## At3g22520, DUF7081 domain-containing protein in Arabidopsis thaliana

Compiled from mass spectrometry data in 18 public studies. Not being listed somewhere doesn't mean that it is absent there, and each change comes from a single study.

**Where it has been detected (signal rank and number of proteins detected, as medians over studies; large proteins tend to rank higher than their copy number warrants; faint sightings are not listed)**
  leaf	#1600 of 4300 (1 study)
  shoot	#2100 of 6100 (2 studies, 1700 to 2400)
  root	#2600 of 7600 (3 studies, 2200 to 3500)
  seedling	#2700 of 5400 (6 studies, 1200 to 3800)
  cell suspension culture	#2900 of 4800 (1 study)
  seed	#5000 of 7800 (1 study)

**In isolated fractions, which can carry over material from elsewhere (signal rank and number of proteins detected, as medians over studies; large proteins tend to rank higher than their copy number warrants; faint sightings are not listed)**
  cultured cells, clathrin-coated vesicles	#520 of 3400 (1 study)

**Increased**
  seeds of Arabidopsis thaliana accession Cvi-0; imbibed (48 h) vs after-ripened seeds, monosomal fraction: 2x (n=3)
  seeds of Arabidopsis thaliana accession Cvi-0 vs seeds of Arabidopsis thaliana accession Col-0; Cvi-0 vs Col-0, imbibed seeds, polysomal fraction: 5.2x (n=3)
  Arabidopsis thaliana Col-0 plants; nitrogen starvation vs control with nitrogen: 2.2x (n=4)

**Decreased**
  seedlings of Arabidopsis thaliana Col-0; 150 mM NaCl for 2 days vs untreated, in Col-0: 2.6x (n=3)

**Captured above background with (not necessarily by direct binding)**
  anti-GFP pull-downs from nuclei-enriched extracts of leaves of transgenic Arabidopsis thaliana plants; TRB1-GFP pull-down vs EDS1-GFP background control: 2.3x (n=3)
  anti-GFP pull-downs from nuclei-enriched extracts of leaves of transgenic Arabidopsis thaliana plants; TRB3-GFP pull-down vs EDS1-GFP background control: 2.9x (n=3)
  biotin-labelled streptavidin pull-downs from transgenic Arabidopsis thaliana seedlings expressing nuclear TurboID-YFP; histone H2B-TurboID pull-down vs nuclear TurboID-YFP control: 5.5x (n=3)

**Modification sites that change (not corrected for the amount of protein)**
  K230 ubiquitination (K-ε-GG) (AT3G22520): 10-day-old Arabidopsis thaliana seedlings; dexamethasone (10 µM, 6 h, VND7 induction) vs mock, in VND7-VP16-GR line: 1.8x higher (n=4)